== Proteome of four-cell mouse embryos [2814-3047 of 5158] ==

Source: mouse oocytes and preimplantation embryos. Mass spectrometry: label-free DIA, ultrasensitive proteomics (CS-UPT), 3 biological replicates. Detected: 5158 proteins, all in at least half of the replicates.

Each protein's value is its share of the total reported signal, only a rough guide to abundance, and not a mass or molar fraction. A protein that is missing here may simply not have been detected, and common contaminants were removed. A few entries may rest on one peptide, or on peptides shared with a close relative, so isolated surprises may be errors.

Mctp2 (Multiple C2 and transmembrane domain-containing protein 2) [Q5RJH2]: 33 ppm; Dhx29 (ATP-dependent RNA helicase DHX29) [Q6PGC1]: 33 ppm; Pla2g6 (85/88 kDa calcium-independent phospholipase A2) [P97819]: 33 ppm; Ndufs5 (NADH dehydrogenase [ubiquinone] iron-sulfur protein 5) [Q99LY9]: 33 ppm; Q9CWU4 (UPF0690 protein C1orf52 homolog): 33 ppm; Pals1 (Protein PALS1) [Q9JLB2]: 32 ppm; Npl (N-acetylneuraminate lyase) [Q9DCJ9]: 32 ppm; Slc7a5 (Large neutral amino acids transporter small subunit 1) [Q9Z127]: 32 ppm; Prkar1a (cAMP-dependent protein kinase type I-alpha regulatory subunit) [Q9DBC7]: 32 ppm; Dph7 (Diphthine methyltransferase) [Q9CYU6]: 32 ppm, found in 2 of 3; Nrbp1 (Nuclear receptor-binding protein) [Q99J45]: 32 ppm; Cfdp1 (Craniofacial development protein 1) [O88271]: 32 ppm; Ddrgk1 (DDRGK domain-containing protein 1) [Q80WW9]: 32 ppm; Erp44 (Endoplasmic reticulum resident protein 44) [Q9D1Q6]: 32 ppm; Fmr1 (Fragile X messenger ribonucleoprotein 1) [P35922]: 32 ppm; Nup62 (Nuclear pore glycoprotein p62) [Q63850]: 32 ppm; Trappc4 (Trafficking protein particle complex subunit 4) [Q9ES56]: 32 ppm; Otud6b (Deubiquitinase OTUD6B) [Q8K2H2]: 32 ppm; Rabgap1 (Rab GTPase-activating protein 1) [A2AWA9]: 32 ppm; Pbld2 (Phenazine biosynthesis-like domain-containing protein 2) [Q9CXN7]: 32 ppm; Pde6d (Retinal rod rhodopsin-sensitive cGMP 3',5'-cyclic phosphodiesterase subunit delta) [O55057]: 32 ppm; Wdr81 (WD repeat-containing protein 81) [Q5ND34]: 32 ppm; Lmnb2 (Lamin-B2) [P21619]: 32 ppm; Ccdc47 (PAT complex subunit CCDC47) [Q9D024]: 32 ppm; Maco1 (Macoilin) [Q7TQE6]: 32 ppm; Slc16a1 (Monocarboxylate transporter 1) [P53986]: 32 ppm.
Pak4 (Serine/threonine-protein kinase PAK 4) [Q8BTW9]: 32 ppm; Prmt1 (Protein arginine N-methyltransferase 1) [Q9JIF0]: 32 ppm; Rpap3 (RNA polymerase II-associated protein 3) [Q9D706]: 32 ppm; Faim (Fas apoptotic inhibitory molecule 1) [Q9WUD8]: 32 ppm; Mink1 (Misshapen-like kinase 1) [Q9JM52]: 32 ppm; Ndufaf2 (NADH dehydrogenase [ubiquinone] 1 alpha subcomplex assembly factor 2) [Q59J78]: 32 ppm; Fam91a1 (Protein FAM91A1) [Q3UVG3]: 32 ppm; Tpm2 (Tropomyosin beta chain) [P58774]: 32 ppm; Jmjd6 (Bifunctional arginine demethylase and lysyl-hydroxylase JMJD6) [Q9ERI5]: 32 ppm; Pde3a (cGMP-inhibited 3',5'-cyclic phosphodiesterase 3A) [Q9Z0X4]: 32 ppm; Gcdh (Glutaryl-CoA dehydrogenase, mitochondrial) [Q60759]: 32 ppm; Dnajb14 (DnaJ homolog subfamily B member 14) [Q149L6]: 32 ppm; Calu (Calumenin) [O35887]: 32 ppm; Cdca5 (Sororin) [Q9CPY3]: 32 ppm; Mrpl21 (Large ribosomal subunit protein bL21m) [Q9D1N9]: 32 ppm; Mri1 (Methylthioribose-1-phosphate isomerase) [Q9CQT1]: 32 ppm; Gltp (Glycolipid transfer protein) [Q9JL62]: 32 ppm; Actn3 (Alpha-actinin-3) [O88990]: 32 ppm; Sdf2 (Stromal cell-derived factor 2) [Q9DCT5]: 32 ppm; Plcb3 (1-phosphatidylinositol 4,5-bisphosphate phosphodiesterase beta-3) [P51432]: 32 ppm; Ppie (Peptidyl-prolyl cis-trans isomerase E) [Q9QZH3]: 32 ppm; Tiam1 (Rho guanine nucleotide exchange factor TIAM1) [Q60610]: 32 ppm; Them4 (Acyl-coenzyme A thioesterase THEM4) [Q3UUI3]: 32 ppm; Cdip1 (Cell death-inducing p53-target protein 1) [Q9DB75]: 32 ppm; Spats2 (Spermatogenesis-associated serine-rich protein 2) [Q8K1N4]: 31 ppm; Pcyt1b (Choline-phosphate cytidylyltransferase B) [Q811Q9]: 31 ppm.
Galnt1 (Polypeptide N-acetylgalactosaminyltransferase 1) [O08912]: 31 ppm; Parp1 (Poly [ADP-ribose] polymerase 1) [P11103]: 31 ppm; Sacs (Sacsin) [Q9JLC8]: 31 ppm; Pdlim5 (PDZ and LIM domain protein 5) [Q8CI51]: 31 ppm; Eef1a2 (Elongation factor 1-alpha 2) [P62631]: 31 ppm; Plp2 (Proteolipid protein 2) [Q9R1Q7]: 31 ppm; Pld3 (5'-3' exonuclease PLD3) [O35405]: 31 ppm; Ramac (RNA guanine-N7 methyltransferase activating subunit) [Q9CQY2]: 31 ppm; Ppm1g (Protein phosphatase 1G) [Q61074]: 31 ppm; Gnai2 (Guanine nucleotide-binding protein G(i) subunit alpha-2) [P08752]: 31 ppm; Gnpat (Dihydroxyacetone phosphate acyltransferase) [P98192]: 31 ppm; Apba2 (Amyloid-beta A4 precursor protein-binding family A member 2) [P98084]: 31 ppm; Tbl3 (Transducin beta-like protein 3) [Q8C4J7]: 31 ppm; Pcyox1l (Prenylcysteine oxidase 1-like) [Q8C7K6]: 31 ppm; Vps13c (Intermembrane lipid transfer protein VPS13C) [Q8BX70]: 31 ppm; Tsfm (Elongation factor Ts, mitochondrial) [Q9CZR8]: 31 ppm; Sergef (Secretion-regulating guanine nucleotide exchange factor) [Q80YD6]: 31 ppm; Vps13a (Intermembrane lipid transfer protein VPS13A) [Q5H8C4]: 31 ppm; Xpnpep1 (Xaa-Pro aminopeptidase 1) [Q6P1B1]: 31 ppm; Fam234a (Protein FAM234A) [Q8C0Z1]: 31 ppm; Tspan6 (Tetraspanin-6) [O70401]: 31 ppm; Thumpd3 (tRNA (guanine(6)-N(2))-methyltransferase THUMP3) [P97770]: 31 ppm; Lig1 (DNA ligase 1) [P37913]: 31 ppm; Rab23 (Ras-related protein Rab-23) [P35288]: 31 ppm; Setd6 (N-lysine methyltransferase SETD6) [Q9CWY3]: 31 ppm; Ascc1 (Activating signal cointegrator 1 complex subunit 1) [Q9D8Z1]: 31 ppm.
Uqcrh (Cytochrome b-c1 complex subunit 6, mitochondrial) [P99028]: 31 ppm; Dhx30 (ATP-dependent RNA helicase DHX30) [Q99PU8]: 31 ppm; Emc6 (ER membrane protein complex subunit 6) [Q9CQW0]: 31 ppm; Ezr (Ezrin) [P26040]: 31 ppm; Ogfod3 (2-oxoglutarate and iron-dependent oxygenase domain-containing protein 3) [Q9D136]: 31 ppm; Acot1 (Acyl-coenzyme A thioesterase 1) [O55137]: 31 ppm; Zc3h11a (Zinc finger CCCH domain-containing protein 11A) [Q6NZF1]: 31 ppm; Pygl (Glycogen phosphorylase, liver form) [Q9ET01]: 31 ppm; Hmox2 (Heme oxygenase 2) [O70252]: 31 ppm; Ik (Protein Red) [Q9Z1M8]: 31 ppm; Pde12 (2',5'-phosphodiesterase 12) [Q3TIU4]: 31 ppm; Cpsf1 (Cleavage and polyadenylation specificity factor subunit 1) [Q9EPU4]: 31 ppm; Rsl24d1 (Probable ribosome biogenesis protein RLP24) [Q99L28]: 31 ppm; Prr5l (Proline-rich protein 5-like) [A2AVJ5]: 31 ppm; Babam1 (BRISC and BRCA1-A complex member 1) [Q3UI43]: 31 ppm; Retreg2 (Reticulophagy regulator 2) [Q6NS82]: 31 ppm; Rpl10 (Large ribosomal subunit protein uL16) [Q6ZWV3]: 31 ppm; Dtl (Denticleless protein homolog) [Q3TLR7]: 31 ppm; Smarcd2 (SWI/SNF-related matrix-associated actin-dependent regulator of chromatin subfamily D member 2) [Q99JR8]: 31 ppm; Hook3 (Protein Hook homolog 3) [Q8BUK6]: 31 ppm; Numb (Protein numb homolog) [Q9QZS3]: 30 ppm; Sirt1 (NAD-dependent protein deacetylase sirtuin-1) [Q923E4]: 30 ppm; Cecr2 (Chromatin remodeling regulator CECR2) [E9Q2Z1]: 30 ppm; Gar1 (H/ACA ribonucleoprotein complex subunit 1) [Q9CY66]: 30 ppm; Pofut2 (GDP-fucose protein O-fucosyltransferase 2) [Q8VHI3]: 30 ppm; Pigk (GPI-anchor transamidase) [Q9CXY9]: 30 ppm.
Stau1 (Double-stranded RNA-binding protein Staufen homolog 1) [Q9Z108]: 30 ppm; Man1b1 (Endoplasmic reticulum mannosyl-oligosaccharide 1,2-alpha-mannosidase) [A2AJ15]: 30 ppm; Smyd3 (Histone-lysine N-methyltransferase SMYD3) [Q9CWR2]: 30 ppm; Metap1d (Methionine aminopeptidase 1D, mitochondrial) [Q9CPW9]: 30 ppm; Ubash3b (Ubiquitin-associated and SH3 domain-containing protein B) [Q8BGG7]: 30 ppm; Nsd1 (Histone-lysine N-methyltransferase, H3 lysine-36 specific) [O88491]: 30 ppm; Cdt1 (DNA replication factor Cdt1) [Q8R4E9]: 30 ppm; Dipk1a (Divergent protein kinase domain 1A) [Q9D6I7]: 30 ppm; Eif3m (Eukaryotic translation initiation factor 3 subunit M) [Q99JX4]: 30 ppm; Tenm4 (Teneurin-4) [Q3UHK6]: 30 ppm; Haus5 (HAUS augmin-like complex subunit 5) [Q9D786]: 30 ppm; Phlpp2 (PH domain leucine-rich repeat-containing protein phosphatase 2) [Q8BXA7]: 30 ppm; Mrpl58 (Large ribosomal subunit protein mL62) [Q8R035]: 30 ppm; Adprs (ADP-ribosylhydrolase ARH3) [Q8CG72]: 30 ppm; Rps24 (Small ribosomal subunit protein eS24) [P62849]: 30 ppm; Rwdd1 (RWD domain-containing protein 1) [Q9CQK7]: 30 ppm; Mybbp1a (Myb-binding protein 1A) [Q7TPV4]: 30 ppm; Hpcal1 (Hippocalcin-like protein 1) [P62748]: 30 ppm; Gtf2f2 (General transcription factor IIF subunit 2) [Q8R0A0]: 30 ppm; Galk2 (N-acetylgalactosamine kinase) [Q68FH4]: 30 ppm; Sf3b6 (Splicing factor 3B subunit 6) [P59708]: 30 ppm; Kctd5 (BTB/POZ domain-containing protein KCTD5) [Q8VC57]: 30 ppm; Bub1 (Mitotic checkpoint serine/threonine-protein kinase BUB1) [O08901]: 30 ppm; Ppan (Suppressor of SWI4 1 homolog) [Q91YU8]: 30 ppm; Nfkbib (NF-kappa-B inhibitor beta) [Q60778]: 30 ppm; Far1 (Fatty acyl-CoA reductase 1) [Q922J9]: 30 ppm.
Wdr11 (WD repeat-containing protein 11) [Q8K1X1]: 30 ppm; Enpp5 (Ectonucleotide pyrophosphatase/phosphodiesterase family member 5) [Q9EQG7]: 30 ppm; Psen1 (Presenilin-1) [P49769]: 30 ppm; Rab4a (Ras-related protein Rab-4A) [P56371]: 30 ppm; Haus8 (HAUS augmin-like complex subunit 8) [Q99L00]: 30 ppm; Gapdhs (Glyceraldehyde-3-phosphate dehydrogenase, testis-specific) [Q64467]: 30 ppm; Ssu72 (RNA polymerase II subunit A C-terminal domain phosphatase SSU72) [Q9CY97]: 30 ppm; Snupn (Snurportin-1) [Q80W37]: 30 ppm; Exosc5 (Exosome complex component RRP46) [Q9CRA8]: 30 ppm; Q8VCE4 (Uncharacterized protein C9orf40 homolog): 30 ppm; Elavl1 (ELAV-like protein 1) [P70372]: 30 ppm; Nop2 (28S rRNA (cytosine-C(5))-methyltransferase) [Q922K7]: 30 ppm; Washc4 (WASH complex subunit 4) [Q3UMB9]: 30 ppm; Slc25a11 (Mitochondrial 2-oxoglutarate/malate carrier protein) [Q9CR62]: 30 ppm; Mtfr1l (Mitochondrial fission regulator 1-like) [Q9CWE0]: 30 ppm; Arfip2 (Arfaptin-2) [Q8K221]: 30 ppm; Arfgap2 (ADP-ribosylation factor GTPase-activating protein 2) [Q99K28]: 30 ppm; Tbrg1 (Transforming growth factor beta regulator 1) [Q3UB74]: 30 ppm; Ilf2 (Interleukin enhancer-binding factor 2) [Q9CXY6]: 29 ppm; Rpia (Ribose-5-phosphate isomerase) [P47968]: 29 ppm; Dynlrb1 (Dynein light chain roadblock-type 1) [P62627]: 29 ppm; Aqr (RNA helicase aquarius) [Q8CFQ3]: 29 ppm; Gtf2a1l (TFIIA-alpha and beta-like factor) [Q8R4I4]: 29 ppm; Cdca8 (Borealin) [Q8BHX3]: 29 ppm; Rtn4 (Reticulon-4) [Q99P72]: 29 ppm; Cfap298 (Cilia- and flagella-associated protein 298) [Q8BL95]: 29 ppm.
Bcl2l11 (Bcl-2-like protein 11) [O54918]: 29 ppm; Tdpoz4 (TD and POZ domain-containing protein 4) [Q6YCH2]: 29 ppm; Hmces (Abasic site processing protein HMCES) [Q8R1M0]: 29 ppm; Leo1 (RNA polymerase-associated protein LEO1) [Q5XJE5]: 29 ppm; Prmt9 (Protein arginine N-methyltransferase 9) [Q3U3W5]: 29 ppm, found in 2 of 3; Zc3h15 (Zinc finger CCCH domain-containing protein 15) [Q3TIV5]: 29 ppm; Pstpip1 (Proline-serine-threonine phosphatase-interacting protein 1) [P97814]: 29 ppm; Slc25a48 (Solute carrier family 25 member 48) [Q8BW66]: 29 ppm; Stxbp1 (Syntaxin-binding protein 1) [O08599]: 29 ppm; Sycp2l (Synaptonemal complex protein 2-like) [A0A0M3U1B0]: 29 ppm; Clcn5 (H(+)/Cl(-) exchange transporter 5) [Q9WVD4]: 29 ppm; Gdap2 (Ganglioside-induced differentiation-associated protein 2) [Q9DBL2]: 29 ppm; Ccdc9 (Coiled-coil domain-containing protein 9) [Q8VC31]: 29 ppm; Cluh (Clustered mitochondria protein homolog) [Q5SW19]: 29 ppm; Slc27a4 (Long-chain fatty acid transport protein 4) [Q91VE0]: 29 ppm; Dhrs3 (Short-chain dehydrogenase/reductase 3) [O88876]: 29 ppm; Ano10 (Anoctamin-10) [Q8BH79]: 29 ppm; Nemp1 (Nuclear envelope integral membrane protein 1) [Q6ZQE4]: 29 ppm; Bloc1s4 (Biogenesis of lysosome-related organelles complex 1 subunit 4) [Q8VED2]: 29 ppm; Smpd4 (Sphingomyelin phosphodiesterase 4) [Q6ZPR5]: 29 ppm; Exoc8 (Exocyst complex component 8) [Q6PGF7]: 29 ppm; Clip2 (CAP-Gly domain-containing linker protein 2) [Q9Z0H8]: 29 ppm; Chmp3 (Charged multivesicular body protein 3) [Q9CQ10]: 29 ppm; Cog8 (Conserved oligomeric Golgi complex subunit 8) [Q9JJA2]: 29 ppm; Umps (Uridine 5'-monophosphate synthase) [P13439]: 29 ppm; Exosc9 (Exosome complex component RRP45) [Q9JHI7]: 29 ppm.
Zranb2 (Zinc finger Ran-binding domain-containing protein 2) [Q9R020]: 29 ppm; Myrip (Rab effector MyRIP) [Q8K3I4]: 29 ppm; Rbm26 (RNA-binding protein 26) [Q6NZN0]: 29 ppm; Gsk3b (Glycogen synthase kinase-3 beta) [Q9WV60]: 29 ppm; Otud5 (OTU domain-containing protein 5) [Q3U2S4]: 29 ppm; Prkar2a (cAMP-dependent protein kinase type II-alpha regulatory subunit) [P12367]: 29 ppm; Get4 (Golgi to ER traffic protein 4 homolog) [Q9D1H7]: 29 ppm; Golga4 (Golgin subfamily A member 4) [Q91VW5]: 29 ppm; Vps16 (Vacuolar protein sorting-associated protein 16 homolog) [Q920Q4]: 29 ppm; Exosc1 (Exosome complex component CSL4) [Q9DAA6]: 29 ppm; Slc12a6 (Solute carrier family 12 member 6) [Q924N4]: 29 ppm; Rabggtb (Geranylgeranyl transferase type-2 subunit beta) [P53612]: 29 ppm; Gmppa (Mannose-1-phosphate guanylyltransferase regulatory subunit alpha) [Q922H4]: 29 ppm; Polr1f (DNA-directed RNA polymerase I subunit RPA43) [Q78WZ7]: 29 ppm; Rap2b (Ras-related protein Rap-2b) [P61226]: 28 ppm; H2bc1 (Histone H2B type 1-A) [P70696]: 28 ppm; Mlh1 (DNA mismatch repair protein Mlh1) [Q9JK91]: 28 ppm; Bst2 (Bone marrow stromal antigen 2) [Q8R2Q8]: 28 ppm; Ptbp3 (Polypyrimidine tract-binding protein 3) [Q8BHD7]: 28 ppm; Stk38 (Serine/threonine-protein kinase 38) [Q91VJ4]: 28 ppm; Cnpy4 (Protein canopy homolog 4) [Q8BQ47]: 28 ppm; Kyat3 (Kynurenine--oxoglutarate transaminase 3) [Q71RI9]: 28 ppm; Mrps34 (Small ribosomal subunit protein mS34) [Q9JIK9]: 28 ppm; Alg10b (Dol-P-Glc:Glc(2)Man(9)GlcNAc(2)-PP-Dol alpha-1,2-glucosyltransferase) [Q3UGP8]: 28 ppm; Trip4 (Activating signal cointegrator 1) [Q9QXN3]: 28 ppm; Gphn (Gephyrin) [Q8BUV3]: 28 ppm.
Capn7 (Calpain-7) [Q9R1S8]: 28 ppm; Usp39 (Ubiquitin carboxyl-terminal hydrolase 39) [Q3TIX9]: 28 ppm; Akap10 (A-kinase anchor protein 10, mitochondrial) [O88845]: 28 ppm; Mrps30 (Large ribosomal subunit protein mL65) [Q9D0G0]: 28 ppm; Rprd1b (Regulation of nuclear pre-mRNA domain-containing protein 1B) [Q9CSU0]: 28 ppm; Tsr1 (Pre-rRNA-processing protein TSR1 homolog) [Q5SWD9]: 28 ppm; Ogfr (Opioid growth factor receptor) [Q99PG2]: 28 ppm; Qrich1 (Transcriptional regulator QRICH1) [Q3UA37]: 28 ppm; Gtf2f1 (General transcription factor IIF subunit 1) [Q3THK3]: 28 ppm; Cxadr (Coxsackievirus and adenovirus receptor homolog) [P97792]: 28 ppm; Iscu (Iron-sulfur cluster assembly enzyme ISCU) [Q9D7P6]: 28 ppm; Lsg1 (Large subunit GTPase 1 homolog) [Q3UM18]: 28 ppm; Selenos (Selenoprotein S) [Q9BCZ4]: 28 ppm; Nob1 (RNA-binding protein NOB1) [Q8BW10]: 28 ppm; Strn4 (Striatin-4) [P58404]: 28 ppm; Mdc1 (Mediator of DNA damage checkpoint protein 1) [Q5PSV9]: 28 ppm; Ankrd17 (Ankyrin repeat domain-containing protein 17) [Q99NH0]: 28 ppm; Exosc6 (Exosome complex component MTR3) [Q8BTW3]: 28 ppm; Nat10 (RNA cytidine acetyltransferase) [Q8K224]: 28 ppm; Trappc9 (Trafficking protein particle complex subunit 9) [Q3U0M1]: 28 ppm; Arf4 (ADP-ribosylation factor 4) [P61750]: 28 ppm; Wdr18 (WD repeat-containing protein 18) [Q4VBE8]: 28 ppm; Cggbp1 (CGG triplet repeat-binding protein 1) [Q8BHG9]: 28 ppm; Bzw2 (eIF5-mimic protein 1) [Q91VK1]: 28 ppm; Dtnbp1 (Dysbindin) [Q91WZ8]: 28 ppm; Nop53 (Ribosome biogenesis protein NOP53) [Q8BK35]: 28 ppm.